Homo sapiens NEBL, Nebulette

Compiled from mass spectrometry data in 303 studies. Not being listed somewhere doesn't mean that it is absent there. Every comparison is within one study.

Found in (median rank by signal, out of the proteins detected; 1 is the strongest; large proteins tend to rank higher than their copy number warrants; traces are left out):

- left atrial appendage	rank 41 of 2200 (1 study)
- right atrium	rank 86 of 5200 (2 studies, 46 to 130)
- left atrium	rank 140 of 5300 (1 study)
- heart left ventricle	rank 110 of 3100 (5 studies, 51 to 240)
- left ventricle	rank 170 of 5000 (5 studies, 90 to 350)
- interventricular septum	rank 240 of 5400 (1 study)
- heart	rank 200 of 2400 (6 studies, 140 to 620)
- iPSC-derived cardiomyocytes	rank 340 of 6000 (7 studies, 95 to 4400)
- myocardium	rank 270 of 2800 (1 study)
- stem cell-derived cardiomyocyte aggregates	rank 320 of 4000 (1 study)
- left ventricle myocardium	rank 300 of 2700 (3 studies, 200 to 1000)
- glomerulus	rank 260 of 1400 (5 studies, 170 to 430)
- glomeruli	rank 240 of 1200 (4 studies, 45 to 340)
- cardiac organoids	rank 520 of 5200 (2 studies, 510 to 530)
- right atrial appendage	rank 460 of 3900 (1 study)
- iPSC-derived cardiac cells	rank 610 of 6800 (1 study)
- articular chondrocytes	rank 670 of 7200 (1 study)
- iPSC-derived cardioids	rank 570 of 4600 (1 study)
- cartilage chondrocytes	rank 490 of 3100 (1 study)
- anterior lens capsule	rank 720 of 5500 (1 study)
- motor cortex	rank 580 of 3000 (1 study)
- hippocampal graft (Homo sapiens with Mus musculus)	rank 980 of 7600 (1 study)
- cardiac microtissue	rank 760 of 3300 (1 study)
- right ventricle myocardium	rank 710 of 2600 (1 study)
- frontal cortex	rank 850 of 3700 (4 studies, 550 to 2100)
- CA1 region of hippocampus	rank 1100 of 5300 (1 study)
- nasal epithelium ALI culture	rank 1000 of 4300 (1 study)
- nasal epithelium ALI culture (Homo sapiens with Severe acute respiratory syndrome coronavirus 2)	rank 1100 of 4300 (1 study)
- skin organoid epidermis	rank 1400 of 7100 (1 study)
- CHLA-266 cells	rank 880 of 2700 (1 study)
- hippocampus	rank 1100 of 4100 (4 studies, 780 to 1400)
- cerebrospinal fluid	rank 640 of 1300 (2 studies, 380 to 890)
- entorhinal cortex	rank 1200 of 4800 (1 study)
- prefrontal cortex	rank 1300 of 5100 (2 studies, 710 to 1900)
- organotypic epidermis	rank 1600 of 6700 (1 study)
- brain	rank 1300 of 4700 (5 studies, 1100 to 3200)
- perirhinal cortex	rank 1400 of 4900 (1 study)
- CD4+ T cells	rank 1700 of 7700 (1 study)
- lung	rank 1500 of 5800 (5 studies, 630 to 5000)
- mitral valve	rank 870 of 1900 (2 studies, 480 to 1300)
- temporal cortex	rank 1400 of 4800 (2 studies, 1200 to 1600)
- cerebellar cortex	rank 820 of 1500 (1 study)
- MCF10A cells	rank 1800 of 6800 (4 studies, 1500 to 5700)
- middle temporal gyrus	rank 1300 of 3200 (1 study)
- amygdala	rank 920 of 1700 (1 study)
- sensorimotor cortex	rank 1300 of 3200 (1 study)
- skin	rank 1600 of 5200 (3 studies, 1600 to 3600)
- prostate	rank 1100 of 2500 (1 study)
- cortical organoids	rank 1700 of 5400 (2 studies, 1400 to 2000)
- uterine fluid	rank 1200 of 2400 (1 study)
- ABC-1 cells	rank 1400 of 3300 (1 study)
- cerebellum	rank 1400 of 3300 (3 studies, 1100 to 1700)
- HaCaT cells (Homo sapiens with Human alphaherpesvirus 1)	rank 1900 of 5800 (1 study)
- olfactory bulb	rank 1300 of 2700 (1 study)
- iPSC-derived midbrain dopaminergic neurons	rank 2000 of 6800 (2 studies, 1400 to 2700)
- kidney	rank 1400 of 3200 (5 studies, 550 to 2300)
- iPSC-derived dopaminergic neurons	rank 2400 of 8800 (1 study)
- epidermis of skin equivalent	rank 1600 of 3700 (1 study)
- dorsolateral prefrontal cortex	rank 1400 of 2800 (1 study)
- pancreatic islets	rank 1900 of 5200 (2 studies, 850 to 3000)
- colorectal cancer organoids	rank 2100 of 6200 (3 studies, 1500 to 2800)
- epidermis	rank 1200 of 1900 (1 study)
- hCMEC/D3 cells	rank 2000 of 5500 (2 studies, 820 to 3200)
- kidney organoids	rank 1800 of 4200 (1 study)
- cerebral cortex	rank 1900 of 4600 (4 studies, 1600 to 3600)
- adrenal gland	rank 2200 of 6300 (1 study)
- cancer cell lines	rank 2400 of 7300 (1 study)
- esophageal epithelium	rank 1400 of 2500 (1 study)
- white matter	rank 1700 of 3600 (3 studies, 540 to 2300)
- kidney cortex	rank 2000 of 4600 (2 studies, 1100 to 2900)
- colon organoids	rank 2500 of 7500 (1 study)
- colorectal adenoma	rank 2100 of 5200 (2 studies, 2000 to 2200)
- glioblastoma tumor	rank 1600 of 3100 (1 study)
- tear fluid	rank 1600 of 3100 (4 studies, 760 to 2100)
- high-grade glioma	rank 2000 of 4600 (1 study)
- lung tumor	rank 2500 of 6600 (3 studies, 2200 to 4200)
- RERF-LC-KJ cells	rank 1700 of 3300 (1 study)
- MCF7 and T47D cells	rank 2600 of 7400 (1 study)
- LS1034 cells	rank 2800 of 7900 (1 study)
- COR-L24 cells	rank 2900 of 8500 (1 study)
- KM12 cells	rank 2600 of 6700 (1 study)
- alveolar type 2 epithelial cells	rank 1600 of 2600 (1 study)
- KM12SM cells	rank 2600 of 6700 (1 study)
- SK-BR-3 cells	rank 2400 of 5700 (2 studies, 1100 to 3800)
- esophagus	rank 1900 of 3400 (3 studies, 790 to 3000)
- premotor cortex	rank 2000 of 3700 (1 study)
- BT-20 cells	rank 2600 of 6000 (2 studies, 2000 to 3200)
- mammary xenograft tumor (Homo sapiens with Mus musculus)	rank 3000 of 8100 (1 study)
- glioblastoma	rank 2200 of 4300 (2 studies, 820 to 3700)
- SW480 cells	rank 3000 of 7400 (6 studies, 2300 to 4900)
- Merkel cell carcinoma xenograft tumor (Homo sapiens with Mus musculus)	rank 3700 of 11000 (1 study)
- iPSC-derived astrocytes	rank 3000 of 6800 (3 studies, 1900 to 3100)
- bronchoalveolar lavage fluid	rank 2100 of 3300 (2 studies, 1100 to 3100)
- SH-SY5Y cells	rank 3300 of 7500 (5 studies, 1100 to 5300)
- PC-3 cells	rank 3100 of 6600 (4 studies, 2600 to 4800)
- intestinal organoid monolayers (Homo sapiens with microbial community)	rank 3100 of 6300 (1 study)
- luminal progenitor cells	rank 3000 of 5800 (1 study)
- kidney tubulointerstitium	rank 3200 of 6800 (1 study)
- MCF-7 cells	rank 3100 of 6400 (19 studies, middle half 2100 to 4000)
- TT cells	rank 3500 of 8100 (1 study)
- honeycomb cyst airway	rank 2400 of 3500 (1 study)
- iPSC-derived cortical neurons	rank 2700 of 4600 (1 study)
- NCI-H2030 cells	rank 3200 of 6200 (1 study)
- A549 cells (Homo sapiens with Simian adenovirus Y25 with Severe acute respiratory syndrome coronavirus 2)	rank 3200 of 6400 (1 study)
- kidney tubules	rank 2800 of 5000 (1 study)
- transplanted colon organoids	rank 2800 of 4700 (1 study)
- enteroids	rank 3300 of 6300 (1 study)
- HCC1937 cells	rank 2700 of 4100 (1 study)
- substantia nigra	rank 3100 of 5200 (1 study)
- iPSC-derived astrocytes (Homo sapiens with JC polyomavirus)	rank 3700 of 7600 (1 study)
- ovarian clear cell carcinoma cells	rank 3400 of 6100 (1 study)
- pancreatic neuroendocrine neoplasm	rank 3600 of 7000 (1 study)
- breast tumor	rank 3300 of 5800 (2 studies, 2100 to 4600)
- skeletal muscle	rank 3100 of 5100 (1 study)
- MDA-MB-231 cells	rank 4300 of 9400 (1 study)
- induced neurons	rank 4000 of 8000 (2 studies, 3600 to 4300)
- A549 cells	rank 3800 of 7400 (7 studies, 3000 to 6100)
- KM12C cells	rank 3700 of 6800 (1 study)
- LGG275 astrocytoma cells	rank 3300 of 5300 (1 study)
- A549-ACE2 cells (Homo sapiens with Severe acute respiratory syndrome coronavirus 2)	rank 3600 of 6300 (1 study)
- SW620 cells	rank 3900 of 7300 (2 studies, 3200 to 4500)
- A549-ACE2 cells	rank 3700 of 6300 (1 study)
- NCI-H660 cells	rank 4500 of 9500 (1 study)
- cerebral organoids	rank 3800 of 6800 (3 studies, 2300 to 5100)
- bronchial epithelial cells (Homo sapiens with Severe acute respiratory syndrome-related coronavirus)	rank 3400 of 5400 (1 study)
- intestinal epithelial cell monolayers	rank 3500 of 5500 (1 study)
- iPSC-derived neuronal cells	rank 4100 of 7600 (1 study)
- MDA-MB-468 cells	rank 4400 of 8800 (2 studies, 3200 to 5600)
- exocrine pancreas	rank 3900 of 6700 (1 study)
- low-grade serous ovarian carcinoma cell lines	rank 3600 of 5500 (1 study)
- renal proximal tubular epithelial cells	rank 4300 of 7500 (1 study)
- renal proximal tubular epithelial cells (Homo sapiens with BK polyomavirus)	rank 4300 of 7500 (1 study)
- ovarian tumor	rank 4800 of 8900 (1 study)
- T47D cells	rank 3900 of 5900 (3 studies, 1700 to 4100)
- iPSC-derived neurons	rank 4200 of 6600 (3 studies, 2800 to 4400)
- K562 cells	rank 4200 of 6600 (4 studies, 2700 to 5200)
- cultured breast cell line	rank 4400 of 6900 (1 study)
- colorectal tumor	rank 5300 of 10000 (1 study)
- urothelial cells	rank 4600 of 7500 (1 study)
- SaOS-2 cells	rank 4400 of 7000 (1 study)
- Huh7 cells	rank 4500 of 7200 (1 study)
- urothelial cells (Homo sapiens with BK polyomavirus)	rank 4600 of 7500 (1 study)
- breast	rank 4100 of 5900 (1 study)
- iPSC-derived macrophages	rank 5100 of 9100 (1 study)
- retinal pigment epithelium	rank 4600 of 7100 (1 study)
- HepG2 cells	rank 4300 of 6200 (1 study)
- HEK293T cells	rank 4700 of 7300 (6 studies, 2400 to 5900)
- head and neck squamous cell carcinoma tumor	rank 5300 of 9200 (1 study)
- iPSC-derived midbrain progenitor cells	rank 4500 of 6700 (1 study)
- 22Rv1 cells	rank 4800 of 7300 (1 study)
- BT-549 cells	rank 4700 of 7000 (1 study)
- H441 cells	rank 5000 of 7700 (2 studies, 4600 to 5300)
- HFFF-TERT fibroblasts (Homo sapiens with Human betaherpesvirus 5)	rank 5000 of 7800 (1 study)
- LNCaP AI cells	rank 4600 of 6700 (1 study)
- colon goblet cells	rank 4700 of 6800 (1 study)
- HEK293 cells	rank 5100 of 7900 (4 studies, 4200 to 5900)
- SW1463 cells	rank 5300 of 8600 (1 study)
- DLD-1 cells	rank 5400 of 8900 (3 studies, 3200 to 5900)
- embryoid bodies	rank 4900 of 7200 (1 study)
- NCI-H1568 cells	rank 4900 of 7200 (1 study)
- prostate cancer organoids	rank 4900 of 7100 (1 study)
- LS180 cells	rank 6100 of 11000 (1 study)
- HCT116 cells	rank 5700 of 9000 (3 studies, 2200 to 7100)
- induced pluripotent stem cells	rank 5400 of 7700 (1 study)
- SK-MEL-28 cells	rank 7100 of 11000 (1 study)

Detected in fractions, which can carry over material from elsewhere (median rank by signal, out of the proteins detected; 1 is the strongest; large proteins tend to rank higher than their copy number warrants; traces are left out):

- hippocampus, extracellular vesicles	rank 220 of 870 (1 study)
- caudate nucleus, extracellular vesicles	rank 220 of 840 (1 study)
- prefrontal cortex, extracellular vesicles	rank 230 of 820 (1 study)
- hippocampus, lysis buffer extract	rank 600 of 4300 (1 study)
- hippocampus, RIPA buffer extract	rank 690 of 4200 (1 study)
- cerebral cortex, microvessels	rank 1100 of 6100 (1 study)
- foreskin fibroblasts, nucleus	rank 1200 of 4500 (1 study)
- A549 cells, early endosomes (Homo sapiens with Influenza A virus)	rank 1800 of 7400 (1 study)
- angular gyrus, sarkosyl-insoluble fraction	rank 2100 of 7500 (1 study)

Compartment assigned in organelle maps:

- actin cytoskeleton, cytosol	HEK293 cells

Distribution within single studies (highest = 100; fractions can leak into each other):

- large intestine cancer cell lines 100, kidney cancer cell lines 82, endometrium cancer cell lines 57, pancreas cancer cell lines 55, down to thyroid cancer cells 12
- HCC70 cells 100, SK-BR-3 cells 84, LCC2 cells 59, MCF7 cells 59, down to HCC1569 cells 23
- HCC1419 cells 100, BT-20 cells 99, T47D cells 90, MCF7 cells 86, down to CAL-51 cells 32
- SUM185PE cells 100, HCC1599 cells 21, MDA-MB-453 cells 15, MDA-MB-468 cells 14, down to MDA-MB-231 cells 7
- KARPAS-45 cells 100, MHH-CALL-2 cells 22, A3 cells 21, TALL-104 cells 19, down to REH cells 10
- COR-L24 cells 100, TT cells 64
- MCF7 cells 100, NCI-H2030 cells 74, K562 cells 37, NCI-H1975 cells 11

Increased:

- DZNep vs vehicle, mock-infected — primary normal human bronchial epithelial cells (NHBE) grown in culture — 1.7-fold (n=6)
- primary colorectal carcinoma vs normal adjacent mucosa — colon tissue of patients with metastatic colorectal cancer — 5.5-fold (n=4)
- cortical organoids (IDMA medium) vs undifferentiated iPSCs — 10-week cortical organoids differentiated from human induced pluripotent stem cells vs human induced pluripotent stem cells (UCLiOO017-A-1 line) — 8.7-fold (n=3)
- cortical organoids (BrainPhys medium) vs undifferentiated iPSCs — 10-week cortical organoids differentiated from human induced pluripotent stem cells vs human induced pluripotent stem cells (UCLiOO017-A-1 line) — 4.4-fold (n=3)
- embryoid bodies vs iPSCs — embryoid bodies differentiated from human hi12 iPSCs vs human hi12 induced pluripotent stem cells — 4.8-fold (n=3)
- embryoid body differentiation vs undifferentiated stem cells — embryoid bodies differentiated from human H9 embryonic stem cells vs human H9 embryonic stem cells — 1.8-fold (n=3)
- neoplastic parenchyma vs histologically healthy acinar parenchyma — microdissected parenchymal regions of pancreas from pancreatic ductal adenocarcinoma patients — 3.3-fold (n=9)
- 5 µM FRB44 vs untreated — patient-derived GNS166 glioma stem cells cultured as adherent neural stem cell cultures — 1.8-fold (n=4)
- 5 µM FRB56 vs untreated — patient-derived GNS166 glioma stem cells cultured as adherent neural stem cell cultures — 1.7-fold (n=4)
- MFN2 knockout vs wild type — human HEK293 cells — 1.9-fold (n=5)
- chronic heat stress 39 °C for 1 day vs 37 °C, Hsp90α knockout — human HEK293T cells — 1.6-fold (n=3)
- 10-fold excess cysteine vs complete medium (24 h) — human HEK293T cells — 1.7-fold (n=4)
- PHD2 and GSTP1 double knockout vs control — human HT29 colorectal cancer cells — 1.7-fold (n=3)
- Ngn2-induced neurons (18 days) vs hiPSCs — human hiPSC-derived Ngn2-induced neurons vs human hiPSCs — 42-fold (n=2)
- day 7 of neuronal induction vs undifferentiated iPSCs — human iPSC-derived cells carrying doxycycline-inducible NGN2, cultured feeder-free — quantified only in Day 7 neurons (n=3)
- day 14 of neuronal induction vs undifferentiated iPSCs — human iPSC-derived cells carrying doxycycline-inducible NGN2, cultured feeder-free — quantified only in Day 14 neurons (n=3)
- day 60 vs day 5 of maturation, wild type — human iPSC-derived cardiomyocytes — 9.5-fold (n=3)
- day 60 vs day 5 of maturation, cTnC D65A mutant — human iPSC-derived cardiomyocytes — 8.2-fold (n=3)
- day 17 of differentiation vs day 0 — human induced pluripotent stem cells differentiated into keratinocytes in culture — 7.5-fold (n=5)
- liver metastasis vs normal adjacent colon mucosa — liver tissue of patients with metastatic colorectal cancer vs colon tissue of patients with metastatic colorectal cancer — 3.7-fold (n=4)
- compound T (48 h) vs DMSO — human LNCaP cells — 1.9-fold (n=3)
- TGF-β1 (10 days) vs untreated — human MCF10A cells — 1.6-fold (n=2)
- IFN-γ (24 h) vs no IFN-γ, both with negative control siRNA — human NCI-H1944 lung adenocarcinoma cells — 1.5-fold (n=3)
- IFN-γ (48 h) vs no IFN-γ, both with negative control siRNA — human NCI-H1944 lung adenocarcinoma cells — 2.2-fold (n=3)
- IFN-γ (48 h) vs no IFN-γ, both with PTP4A1 siRNA — human NCI-H1944 lung adenocarcinoma cells — 2-fold (n=3)
- RMC-7977 (168 h) vs DMSO — human PANC-1 pancreatic cancer cells — 3-fold (n=3)
- PC3 prostate cancer cells vs benign RWPE-1 cells, both in MEM — human PC3 prostate cancer cells vs human RWPE-1 benign prostate epithelial cells — 5.2-fold (n=3)
- compound T (48 h) vs DMSO — human PC3 cells — 1.6-fold (n=3)
- day 3 vs day 0 of neuronal induction, 2D culture — human ReNcell neural stem cells differentiated into neurons — 2.8-fold (n=2)
- day 8 vs day 0 of neuronal induction, 2D culture — human ReNcell neural stem cells differentiated into neurons — 7.5-fold (n=2)
- day 18 vs day 0 of neuronal induction, 2D culture — human ReNcell neural stem cells differentiated into neurons — 5.2-fold (n=2)
- day 3 vs day 0 of neuronal induction, 3D culture — human ReNcell neural stem cells differentiated into neurons — 4.5-fold (n=2); this study has 2 more such comparisons
- differentiated vs undifferentiated, wild type — human SH-SY5Y neuroblastoma cells — quantified only in Diff WT (n=3)
- retinoic acid in 10% FBS for 6 days vs undifferentiated — human SH-SY5Y neuroblastoma cells — 3.7-fold (n=3)
- retinoic acid then retinoic acid plus TPA in 10% FBS for 6 days vs undifferentiated — human SH-SY5Y neuroblastoma cells — 2.6-fold (n=3)
- retinoic acid in 3% FBS for 6 days vs undifferentiated — human SH-SY5Y neuroblastoma cells — 6.4-fold (n=3)
- retinoic acid then retinoic acid plus TPA in 3% FBS for 6 days vs undifferentiated — human SH-SY5Y neuroblastoma cells — 4.6-fold (n=3)
- 500 nM decitabine vs untreated — human SKOV3-IP1 ovarian cancer cells — 1.7-fold (n=3)
- semantic dementia vs non-demented controls — laser-microdissected grey matter of temporal cortex from human post-mortem brain — 1.6-fold (n=22)
- temozolomide for 3 days vs untreated — human U251 glioblastoma cells under continuous temozolomide treatment — 1.8-fold (n=5)
- 1 nM R1881 for 14 h vs DMSO — human VCaP prostate cancer cells after 2 days in hormone-deprived medium — 2.9-fold (n=3)
- MS chronic inactive lesion vs control white matter — laser-microdissected formalin-fixed post-mortem human brain tissue — 12-fold (n=3)

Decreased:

- 22Rv1 prostate cancer cells vs benign RWPE-1 cells, both in MEM — human 22Rv1 prostate cancer cells vs human RWPE-1 benign prostate epithelial cells — quantified only in RWPE-1 MEM (n=3)
- alpha variant SARS-CoV-2 (7 days) vs not infected — human Calu-3 lung adenocarcinoma cells — 1.4-fold (n=3)
- development group (neonates and infants) vs children and adults — brain microvessels isolated from post-mortem human cortex — 2.4-fold (n=10)
- active eosinophilic esophagitis vs controls without active disease — esophageal biopsies from people — 2.4-fold (n=15)
- BRG1 knockout after 8 months vs early time point — human HCT116 colorectal cancer cells — 1.5-fold (n=2)
- CB039 (24 h) vs DMSO — human HCT-116 colon cancer cells — quantified only in DMSO (n=4)
- L444P GCase overexpression vs empty vector — human Flp-In T-REx HEK293 cells inducibly expressing V5-FLAG-tagged GCase or empty vector — 1.4-fold (n=2)
- MFN2-FLAG re-expression vs MFN2 knockout — human HEK293 cells — 1.9-fold (n=5)
- MG132 vs DMSO in complete medium — human HEK293T cells — 1.7-fold (n=4)
- MG132 vs DMSO in cysteine-free medium — human HEK293T cells — 1.5-fold (n=4)
- 10 µM DUBTAC A1 (48 h) vs DMSO — human Huh7 cells — 1.6-fold (n=3)
- lesional vs non-lesional skin of psoriasis patients — laser-microdissected inner epidermis (excluding stratum corneum) of human skin biopsies — 1.6-fold (n=8)
- lesional psoriasis skin vs healthy control skin — laser-microdissected inner epidermis (excluding stratum corneum) of human skin biopsies — 1.9-fold (n=8)
- CDS2 knockout vs control sgRNA — human K562 leukemia cells — 2.5-fold (n=4)
- imatinib-resistant ImR vs parental K562, both drug-free — human K562 chronic myeloid leukemia cells and their imatinib-resistant derivative ImR — 4.9-fold (n=4)
- hypoxia (1% O2, 48 h) then 5-day normoxic recovery vs normoxia at day 25 — iPSC-derived kidney organoids at day 25 of differentiation — 1.6-fold (n=4)
- day 34 vs day 22 of differentiation — kidney organoids differentiated from human induced pluripotent stem cells — 3.6-fold (n=3)
- idiopathic pulmonary fibrosis vs control — lung tissue biopsies from adult patients — 2.7-fold (n=11)
- lung tumor vs normal tumor-adjacent tissue — lung tissue of non-small cell lung cancer patients — 2.8-fold (n=25)
- transformed M1B26 cells vs MCF10A cells — FACS-sorted green-labelled human M1B26 cells (transformed MCF10A derivative) vs FACS-sorted red-labelled human MCF10A breast epithelial cells — 1.5-fold (n=5)
- JWJ-01-306 (5 days) vs DMSO — human pancreatic ductal adenocarcinoma cells — 1.8-fold (n=3)
- KSFM vs MEM culture medium in RWPE-1 cells — human RWPE-1 benign prostate epithelial cells — 1.9-fold (n=3)
- 2 days after wounding vs 1 day after wounding — full-thickness skin biopsies from leg wounds of healthy older adults — 1.4-fold (n=14)
- 7 days after wounding vs 1 day after wounding — full-thickness skin biopsies from leg wounds of healthy older adults — 1.7-fold (n=14)
- temozolomide for 10 days vs untreated — human U251 glioblastoma cells under continuous temozolomide treatment — 1.7-fold (n=5)
- temozolomide for 21 days vs untreated — human U251 glioblastoma cells under continuous temozolomide treatment — 2.9-fold (n=5)

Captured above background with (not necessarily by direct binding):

- proN6pA probe (100 µM) vs DMSO — probe-labelled protein enrichments from human HEK293T cells — 2.3-fold (n=4)

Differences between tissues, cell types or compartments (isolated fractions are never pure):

- nuclear vs cytoplasmic fraction, mock-infected — Homo sapiens foreskin fibroblasts — 6.7-fold higher (n=3)
- immortalized HCMEC/D3 cells vs primary HBMVEC — Homo sapiens — 3.4-fold higher (n=3)
- islets vs exocrine tissue, non-pregnant — Homo sapiens — 1.6-fold higher (n=6)
- PC3 vs 22RV1 cells, both vehicle controls in full medium — Homo sapiens — 3.5-fold higher (n=2)

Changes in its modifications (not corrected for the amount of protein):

- K705 ubiquitylation (GlyGly on lysine) (O76041): atrial fibrillation vs sinus rhythm — left atrial appendage tissue of patients undergoing cardiac valve surgery — 1.7-fold lower (n=3)
- S388 phosphorylation (O76041): advanced heart failure vs non-failing control — left ventricle myocardium of adult humans — 2.1-fold lower (n=8)
- S539 phosphorylation (O76041): advanced heart failure vs non-failing control — left ventricle myocardium of adult humans — 1.7-fold lower (n=8)
- S762 phosphorylation (O76041): advanced heart failure vs non-failing control — left ventricle myocardium of adult humans — 5.3-fold lower (n=8)
- S870 and/or S874 phosphorylation (O76041): USP7 inhibitor (2 h) vs untreated — human retinal pigment epithelial cells — 1.8-fold lower (n=3)
- S870 and/or S874 phosphorylation (O76041): USP7 inhibitor (4 h) vs untreated — human retinal pigment epithelial cells — 1.8-fold lower (n=2)
- S949 phosphorylation (O76041): 8 days vs 0 min of differentiation — human pluripotent stem cells differentiating into cerebral organoids — 2.7-fold higher (n=4)
- S953 phosphorylation (O76041): 10% serum (10 min) vs untreated — human BT-474 cells — 2.3-fold higher (n=4)
- S953 phosphorylation (O76041): 10% serum (10 min) vs untreated — human DLD-1 cells — 2.2-fold higher (n=4)
- S953 phosphorylation (O76041): MRTX1257 (72 h) vs DMSO — human NCI-H358 lung cancer cells — 1.6-fold higher (n=4)
- S953 phosphorylation (O76041): EGF 5 nM (10 min) vs unstimulated in LTED cells — human MCF7 breast cancer cells — 4.7-fold higher (n=3)
- S953 phosphorylation (O76041): 4 days vs 0 min of differentiation — human pluripotent stem cells differentiating into cerebral organoids — 1.8-fold higher (n=4)
- S953 phosphorylation (O76041): 8 days vs 0 min of differentiation — human pluripotent stem cells differentiating into cerebral organoids — 2.8-fold higher (n=4)
- S953 phosphorylation (O76041): LB-100 (4 µM, 12 h) vs untreated — human SW-480 colorectal adenocarcinoma cells — 2.5-fold higher (n=4)
- T813 phosphorylation (O76041): 10% serum (10 min) vs untreated — human ML-1 cells — 3.8-fold higher (n=4)